# Sus scrofa PR39 (Antibacterial protein PR-39) [P80054]

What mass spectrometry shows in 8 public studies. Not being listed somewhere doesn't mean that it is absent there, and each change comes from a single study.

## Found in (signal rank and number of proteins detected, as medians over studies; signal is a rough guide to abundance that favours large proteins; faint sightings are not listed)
* heart  no. 200 of 2400 (1 study)
* lung  no. 890 of 4200 (2 studies, 150 to 1600)
* airway leukocytes  no. 720 of 2400 (1 study)
* sperm  no. 630 of 1800 (1 study)
* lung  no. 960 of 2800 (2 studies, 77 to 1800)
* lung lower lobe  no. 2200 of 3200 (1 study)
* pituitary gland  no. 3900 of 6400 (1 study)

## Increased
* lung biopsies of anaesthetised Yorkshire pigs; endpoint after lavage and harmful ventilation vs before injury: 4.9× (n=2)